== At1g78915 Tetratricopeptide repeat (TPR)-like superfamily protein in Arabidopsis thaliana [AT1G78915] ==

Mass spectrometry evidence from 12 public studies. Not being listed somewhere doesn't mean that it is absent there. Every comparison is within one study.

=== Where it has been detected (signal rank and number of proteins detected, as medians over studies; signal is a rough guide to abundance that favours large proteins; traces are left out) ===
- whole plant: no. 1500 of 7300 (2 studies)
- leaf epidermis: no. 1800 of 3700 (1 study)
- seedling: no. 2200 of 5100 (4 studies, 1100 to 2700)
- leaf epidermis (Arabidopsis thaliana with Fusarium graminearum): no. 2500 of 3600 (1 study)
- shoot: no. 2900 of 5000 (2 studies, 1600 to 4200)

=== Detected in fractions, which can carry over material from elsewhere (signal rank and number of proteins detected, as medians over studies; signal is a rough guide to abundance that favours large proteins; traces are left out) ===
- leaf, soluble fraction: no. 120 of 790 (1 study)
- shoot, thylakoids: no. 380 of 2600 (1 study)

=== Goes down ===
- pNHP1 line vs wild type, in leaves of 28-day-old Arabidopsis thaliana plants: 2x (n=3)
- pNHP2 line vs wild type, in leaves of 28-day-old Arabidopsis thaliana plants: 2.1x (n=3)